**Oryza sativa Os11g0250000, Os11g0250000 protein**

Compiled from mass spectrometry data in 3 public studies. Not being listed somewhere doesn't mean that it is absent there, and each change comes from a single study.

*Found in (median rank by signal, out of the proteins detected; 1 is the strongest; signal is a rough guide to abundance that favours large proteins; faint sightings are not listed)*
- leaf — rank 1300 of 7000 (2 studies, 940 to 1700)
- shoot — rank 2700 of 4300 (1 study)
- shoot (Oryza sativa with Rhizoctonia solani) — rank 2700 of 4300 (1 study)
- seed — rank 3400 of 6000 (1 study)

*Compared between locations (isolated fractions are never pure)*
- seed vs leaf, in Oryza sativa: 3-fold lower (n=3)